Sulfate adenylyltransferase (GLYMA_10G242600) in Glycine max

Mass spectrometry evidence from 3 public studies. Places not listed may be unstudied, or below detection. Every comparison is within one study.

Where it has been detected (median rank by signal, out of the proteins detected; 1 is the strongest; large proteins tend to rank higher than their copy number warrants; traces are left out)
* leaf | #2600 of 7200 (1 study)
* root | #3300 of 5500 (1 study)

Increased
* low phosphate vs high phosphate, in first trifoliate leaves of soybean (Williams 82) seedlings grown hydroponically: quantified only in Low phosphate (n=3)

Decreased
* flooding (2 days) vs non-flooded, in wild type, in roots including hypocotyl of 4-day-old soybean seedlings, cultivar Enrei: 3.3× (n=3)
* flooding (2 days) vs non-flooded, in mutant line, in roots including hypocotyl of 4-day-old soybean seedlings, flooding-tolerant mutant line: 3.9× (n=3)